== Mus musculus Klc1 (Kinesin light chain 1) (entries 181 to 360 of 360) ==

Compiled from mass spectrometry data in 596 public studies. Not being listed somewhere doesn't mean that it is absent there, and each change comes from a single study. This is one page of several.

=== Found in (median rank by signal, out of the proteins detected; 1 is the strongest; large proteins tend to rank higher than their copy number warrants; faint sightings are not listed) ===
CD8+ T cells  rank 2400 of 6600 (13 studies, middle half 1900 to 3100)
muscle-tendon junction  rank 1800 of 3400 (1 study)
aorta  rank 1900 of 4000 (4 studies, 910 to 2400)
subcutaneous white adipose tissue  rank 2400 of 6100 (3 studies, 2100 to 2800)
lymph node fibroblastic reticular cells  rank 1600 of 2800 (1 study)
bone marrow pro/pre-B cells  rank 2000 of 4200 (1 study)
heart  rank 2000 of 4500 (21 studies, middle half 1400 to 2500)
cancer-associated fibroblasts  rank 2300 of 5500 (1 study)
primary myoblasts  rank 2200 of 5000 (2 studies, 1800 to 2600)
superior mesenteric artery  rank 1500 of 2400 (1 study)
GT1-7 cells  rank 1900 of 3700 (1 study)
colon  rank 2200 of 4800 (7 studies, 760 to 2600)
kidney medullary cells  rank 2000 of 4200 (1 study)
pancreatic islets  rank 2400 of 5900 (5 studies, 760 to 3200)
spleen T cells  rank 1800 of 3300 (1 study)
quadriceps muscle  rank 2100 of 4200 (2 studies, 1900 to 2200)
skin  rank 1700 of 2700 (3 studies, 1400 to 2800)
spinal cord macrophages  rank 2900 of 8400 (1 study)
gonadal adipose tissue  rank 2600 of 6400 (1 study)
spleen B cells  rank 2500 of 5900 (2 studies, 2100 to 2900)
retinal progenitor cells  rank 2200 of 4700 (1 study)
tendon  rank 1800 of 3000 (2 studies, 1500 to 2000)
γδT17 cells  rank 2600 of 6100 (1 study)
BMA3.1A7 cells  rank 2500 of 5500 (1 study)
colon epithelial cells  rank 2800 of 6800 (3 studies, 1400 to 3300)
T cells  rank 2600 of 6100 (3 studies, 2200 to 2800)
back skin  rank 2000 of 3600 (1 study)
blood basophils  rank 2000 of 3700 (1 study)
distal colon  rank 2600 of 6000 (1 study)
leukemia stem cells  rank 2700 of 6100 (2 studies, 2200 to 3100)
ovary  rank 2900 of 6900 (2 studies, 2100 to 3600)
intestinal crypts  rank 2100 of 3800 (2 studies, 1900 to 2400)
mIMCD-3 cells  rank 2500 of 5100 (2 studies, 2400 to 2600)
kidney  rank 2700 of 5800 (12 studies, middle half 2100 to 3100)
extensor digitorum longus muscle  rank 2000 of 3400 (2 studies, 1100 to 2900)
preMegE bone marrow progenitors  rank 2300 of 4200 (1 study)
KPK cells  rank 2200 of 3700 (1 study)
naive CD8+ T cells  rank 2300 of 4300 (1 study)
bone marrow  rank 3100 of 7600 (2 studies, 2900 to 3300)
activated CD4+ T cells  rank 2400 of 4600 (2 studies, 2200 to 2700)
bone marrow neutrophils  rank 2300 of 4000 (3 studies, 1300 to 2700)
right ventricle  rank 2500 of 4900 (3 studies, 1900 to 2800)
bone marrow monocytes  rank 2400 of 4100 (1 study)
forepaw  rank 2200 of 3500 (1 study)
left ventricle  rank 2600 of 4900 (4 studies, 1700 to 3200)
J774A.1 cells  rank 2900 of 5900 (1 study)
sublingual gland  rank 2300 of 3900 (1 study)
submandibular gland  rank 2300 of 3900 (1 study)
preCFU-E bone marrow progenitors  rank 2500 of 4400 (1 study)
osteoclasts  rank 2200 of 3400 (1 study)
tibialis anterior muscle  rank 2100 of 3000 (1 study)
adipose tissue  rank 3100 of 6500 (1 study)
morula  rank 2500 of 4300 (2 studies, 2100 to 2900)
pancreas  rank 3300 of 7400 (2 studies, 2700 to 3900)
colon epithelium (Mus musculus with Citrobacter rodentium)  rank 3100 of 6300 (1 study)
gastrocnemius muscle  rank 2700 of 4700 (2 studies, 2600 to 2700)
nucleus pulposus  rank 2500 of 4300 (1 study)
proximal colon  rank 3000 of 5900 (1 study)
fetal liver HSPCs  rank 2400 of 3800 (1 study)
Th17 cells  rank 3100 of 6000 (1 study)
femur  rank 3200 of 6200 (1 study)
cecum  rank 2700 of 4200 (1 study)
embryonic stem cells  rank 3100 of 5500 (12 studies, middle half 2800 to 3500)
small intestine  rank 3300 of 6000 (2 studies, 2300 to 4200)
pelvis  rank 3300 of 6100 (1 study)
spermatogonia  rank 3300 of 5900 (2 studies, 2700 to 3800)
forearm bone  rank 3400 of 6400 (1 study)
marginal zone B cells  rank 3000 of 4900 (1 study)
splenic marginal zone B cells  rank 3000 of 4900 (1 study)
ileum  rank 3400 of 6100 (1 study)
lineage-negative bone marrow cells  rank 2800 of 4000 (1 study)
gastruloids  rank 3400 of 5500 (1 study)
hematopoietic progenitor cells  rank 3700 of 6600 (1 study)
liver  rank 3500 of 6000 (27 studies, middle half 2800 to 3900)
pancreatic cancer cells  rank 3900 of 7100 (1 study)
pancreatic epithelial cells  rank 3600 of 5400 (1 study)
kidney tubules  rank 4200 of 6600 (1 study)
intestinal epithelial cells  rank 4800 of 7300 (1 study)
hippocampal graft (Homo sapiens with Mus musculus)  rank 5200 of 7600 (1 study)

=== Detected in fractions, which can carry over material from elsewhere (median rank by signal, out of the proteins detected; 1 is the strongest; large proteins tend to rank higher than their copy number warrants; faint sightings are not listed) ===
brain, synaptoneurosomes  rank 300 of 4300 (1 study)
cortical neuron neurites, neurites  rank 380 of 4500 (1 study)
primary myoblasts, cytoplasm  rank 360 of 3800 (1 study)
cerebral cortex, synaptoneurosomes  rank 560 of 8600 (1 study)
SCLC cells, extracellular vesicles  rank 320 of 2300 (1 study)
C2C12 cells, cytoplasm  rank 660 of 6900 (1 study)
cortical neuron soma, soma  rank 780 of 5800 (1 study)
brain microvessels, microvascular fragments  rank 990 of 9100 (1 study)
hippocampus, FACS-sorted mossy fiber synaptosomes  rank 510 of 2400 (1 study)
MH-S cells, extracellular vesicles  rank 680 of 4300 (1 study)
striatum, synaptosomes  rank 930 of 7800 (1 study)
brain and spinal cord, myelin  rank 770 of 4400 (1 study)
spinal cord, insoluble fraction  rank 750 of 3800 (1 study)
hippocampus, synaptosomes  rank 880 of 4900 (4 studies, 550 to 1700)
striatum synaptosomes, synaptosomes  rank 660 of 2500 (1 study)
cortical neurons, membranes  rank 620 of 2100 (1 study)
synaptosomes  rank 740 of 3000 (1 study)
brain, membranes  rank 920 of 4600 (1 study)
heart left ventricle, soluble fraction  rank 1000 of 5500 (1 study)
dermal microvascular endothelial cells, extracellular vesicles  rank 800 of 3300 (1 study)
hippocampus, cytosol  rank 1200 of 7800 (1 study)
lung, nuclear extract  rank 1200 of 7400 (1 study)
cerebral cortex, synaptosomes  rank 1200 of 6400 (2 studies, 750 to 1600)
frontal cortex, synaptosomes  rank 840 of 3000 (1 study)
lung, extracellular vesicles  rank 1000 of 3600 (1 study)
brown adipose tissue, mitochondria  rank 1200 of 4300 (1 study)
gastrocnemius muscle, soluble fraction  rank 1200 of 4300 (1 study)
cerebral cortex, cytosol  rank 1700 of 8200 (1 study)
C2C12 cells, nucleus  rank 1400 of 5800 (1 study)
bone marrow, cytoplasm  rank 1800 of 7300 (1 study)

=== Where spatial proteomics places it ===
actin-binding proteins  cortical neurons

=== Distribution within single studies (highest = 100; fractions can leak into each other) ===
glomerular endothelial cells 100, podocytes 55, mesangial cells 35
brain 100, kidney 25, liver 21
4-cell embryo 100, late 1-cell embryo 83, MII oocytes 77, late 2-cell embryo 76, down to 8-cell embryo 13
brain 100, kidney 34, liver 29
brain 100, lung 65, large intestine 43, spleen 42, down to kidney 20
sciatic nerve 100, dorsal root ganglion 94, dorsal spinal cord 69, paw skin 35
fractions of neural stem cells: cytosol 100, whole 66, nucleus 30
fractions of 4T1 cells: large extracellular vesicles 100, blebbisomes 81, small extracellular vesicles 63, 2800 g pellet 60, down to motile vesicles 17

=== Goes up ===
anti-IgM + anti-CD40 + IL-4 (40 h) vs naive, in B cells purified from lymph nodes of adult C57BL/6 mice: 1.5× (n=3)
leukemia with heterozygous mutant IL7R vs control pro/pre-B cells, in sorted CD45-intermediate B220-intermediate IgM-negative pro- and pre-B cell precursors from bone marrow of mice: 1.7× (n=3)
Cstb knockout vs wild type, in cerebellar synaptosomes of postnatal day 14 mice: 2.3× (n=5)
DSS colitis day 80 vs healthy, in decellularized extracellular matrix of colon from mice: 2× (n=5)
120 h vs 0 h, in mouse embryonic stem cell-derived gastruloids: 1.6× (n=3)
Bud23 knockout (Mck-Cre) vs Cre-negative littermate control, in hearts of 26-day-old Bud23 fl/fl mice: 2.2× (n=3)
heterozygous Chchd10 mutant knock-in vs wild type, in heart tissue of mice: 1.5× (n=4)
cardiac-specific Cox10 knockout vs wild type, in heart of young mice: 1.5× (n=5)
CCl4 vs olive oil control, in liver of male C57BL/6 mice: 1.5× (n=3)
advanced NASH (fibrotic) vs normal, in liver of mice: 1.6× (n=8)
hepatocyte-specific Atg7 knockout vs control, in cytoplasmic fraction of livers from 3-month-old C57BL/6 mice: 3.2×
morula vs 8-cell embryo, in mouse oocytes and preimplantation embryos: 3.4× (n=3)
anoxia vs normoxia, both in soft collagen matrix, in NIH 3T3 mouse fibroblasts embedded in 3D collagen type I matrices: 2.5× (n=3)
anoxia vs normoxia, both in stiff collagen matrix, in NIH 3T3 mouse fibroblasts embedded in 3D collagen type I matrices: 2× (n=3)
postnatal day 5 vs day 2, in oocytes isolated from mouse ovaries: 2.4× (n=6)
Maea conditional knockout (Vav1-Cre) vs wild type, in sorted blood reticulocytes of mice: 1.5× (n=2)
Pkp2 conditional knockout vs control, in right ventricle of mice: 1.4× (n=5)

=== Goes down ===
8-cell embryo vs 4-cell embryo, in mouse oocytes and preimplantation embryos: 6.2× (n=3)
trametinib plus nintedanib (3 days) vs untreated, in secreted proteins in concentrated culture supernatant of mouse 9091 pancreatic cancer cells: 2.1× (n=3)
trametinib plus nintedanib (7 days) vs untreated, in secreted proteins in concentrated culture supernatant of mouse 9091 pancreatic cancer cells: 2× (n=3)
4 weeks vs 1 week of age, in brain of C57BL/6J mice: 1.5× (n=9)
CYLD-deficient vs wild-type, day 4 of reprogramming, in mouse embryonic fibroblasts and early iPSC colonies during reprogramming with Yamanaka factors: 1.7× (n=3)
Slc33a1 knockout with empty vector vs Slc33a1 cDNA add-back, in Slc33a1 knockout KPK mouse lung cancer cells: 1.4× (n=3)
NPLC0393 vs no NPLC0393, both with CCl4, in liver of male C57BL/6 mice: 1.3× (n=3)
osmotic stress (sucrose 450 mosm/L, 24 h) vs control medium, both mock transfected, in mouse embryonic fibroblast (MEF) cells: 1.9× (n=5)
osmotic stress (sucrose 450 mosm/L, 24 h) vs control medium, both Bpgm knockdown, in mouse embryonic fibroblast (MEF) cells: 1.8× (n=5)
valinomycin vs vehicle, in mouse NIH-3T3 fibroblasts: 4.4× (n=3)
zygotene vs leptotene spermatocytes, in sorted male germ cells from mouse testis: 2× (n=3)

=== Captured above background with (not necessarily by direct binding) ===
hydroxylamine-treated vs no-hydroxylamine control, LPS-stimulated cells, in acyl-biotin exchange pull-downs from immortalized mouse bone marrow-derived macrophages: 4× (n=3)
APEX2 labeling vs APEX2-negative control, in streptavidin pull-downs from medial forebrain bundle of adult mice with APEX2 expressed in dopaminergic neurons: quantified only in MFB APEX2 (n=4)
Advillin-Cre TurboID vs Cre-negative control, both given biotin water, in streptavidin pull-downs from plantar paw skin of adult mice fed biotin water: quantified only in TurboID peripheral terminals (n=9)
APEX2 labeling vs APEX2-negative control, in streptavidin pull-downs from striatum of adult mice with APEX2 expressed in dopaminergic neurons: quantified only in Str APEX2 (n=4)
Anxa1-Cre APEX2 pull-down vs Cre-negative control, Lrrk2 G2019S vehicle, in streptavidin pull-downs of APEX2-biotinylated proteins from the striatum of adult mice with Anxa1-Cre-targeted dopamine axons: 18× (n=3)
Anxa1-Cre APEX2 pull-down vs Cre-negative control, Lrrk2 G2019S vehicle, in streptavidin pull-downs of APEX2-biotinylated proteins from the substantia nigra pars compacta of adult mice with Anxa1-Cre-targeted dopamine neurons: 5× (n=3)
inceptor antibody IP vs isotype control IP, in anti-inceptor immunoprecipitates from testis of adult wild-type mice vs anti-IgG isotype control immunoprecipitates from testis of adult wild-type mice: 8.4× (n=6)

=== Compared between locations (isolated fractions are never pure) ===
MoVes vs small EVs, in extracellular vesicles from mouse 4T1 breast cancer cells: 2.9× lower (n=3)
MoVes vs large EVs, in extracellular vesicles from mouse 4T1 breast cancer cells: 5.8× lower (n=3)
brain capillary fraction vs whole brain lysate, in Mus musculus: 3.7× lower (n=4)
cerebellum vs hippocampus, males, in Mus musculus synaptic membranes: 5.2× higher (n=4)
BFP-positive vs reporter-negative cells, in FACS-sorted cells from mouse embryonic stem cell-derived gastruloids: 1.7× lower (n=3)
kidney vs brain, in Mus musculus: 4.1× lower (n=2)
kidney vs brain, in Mus musculus: 3× lower (n=2)
liver vs brain, in Mus musculus: 4.7× lower (n=2)
liver vs brain, in Mus musculus: 3.5× lower (n=2)
lung vs liver, ZT7, in Mus musculus nuclear extract: 4.8× higher (n=3)
lung vs liver, ZT10, in Mus musculus nuclear extract: 6.4× higher (n=3)
mesangial cells vs endothelial cells, in Mus musculus: 2.8× lower (n=5)
nucleus vs whole cell input, in mouse neural stem cells: 2.1× lower (n=4)
nucleus vs cytosol, in mouse neural stem cells: 3.3× lower (n=4)
podocytes vs endothelial cells, in Mus musculus: 1.8× lower (n=5)

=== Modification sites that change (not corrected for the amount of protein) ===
S417 phosphorylation (O88447): high KCl (56 mM, 5 min) vs low KCl (5.6 mM, 5 min), in cultured hippocampal neurons from mouse embryos (DIV21): 1.9× higher (n=4)
S459 phosphorylation (O88447): quizartinib (24 h) vs untreated, in mouse Ba/F3 cells expressing FLT3-ITD with the insertion in the juxtamembrane domain: 1.9× higher (n=4)
S459 phosphorylation (O88447): etoposide (0.5 µM, 4 h) vs untreated, in mouse embryonic stem cells grown in SILAC medium: 2× lower (n=2)
S514 phosphorylation (O88447): high KCl (56 mM, 5 min) vs low KCl (5.6 mM, 5 min), in cultured hippocampal neurons from mouse embryos (DIV21): 1.6× higher (n=4)
S520 phosphorylation (O88447): HBSS starvation (1 h) vs fed DMEM, in ULK1-re-expressing cells, in ULK1/ULK2 double knockout mouse embryonic fibroblasts: 1.6× higher (n=5)
S520 and/or S523 phosphorylation (O88447): insulin stimulation vs no insulin, both untreated, in 3T3-L1 adipocytes differentiated in culture from fibroblasts: 2.9× lower (n=4)
S520 and/or S523 phosphorylation (O88447): insulin (100 nM, 10 min) vs no insulin, in control cells, in mouse 3T3-L1 adipocytes differentiated in culture: 1.8× lower (n=6)
S520 and/or S523 phosphorylation (O88447): insulin (100 nM, 10 min) vs no insulin, in dexamethasone-treated cells, in mouse 3T3-L1 adipocytes differentiated in culture: 1.8× lower (n=4)
S520 and/or S523 phosphorylation (O88447): insulin (100 nM, 10 min) vs no insulin, in TNF-treated cells, in mouse 3T3-L1 adipocytes differentiated in culture: 2× lower (n=4)
S520 and/or S523 phosphorylation (O88447): insulin (100 nM, 10 min) vs no insulin, in MPQ-treated cells, in mouse 3T3-L1 adipocytes differentiated in culture: 1.5× lower (n=4); this study has 3 more such comparisons
S520 and/or S523 phosphorylation (O88447): 72 h of epiblast-like cell induction vs untreated, in mouse embryonic stem cells (E14TG2a) differentiated towards epiblast-like cells: 2.7× higher (n=4)
Y358 phosphotyrosine (O88447): Fgfr2 lacking exon 18 vs full-length Fgfr2, in mouse NMuMG mammary epithelial cells stably expressing the indicated construct: 1.7× higher (n=3)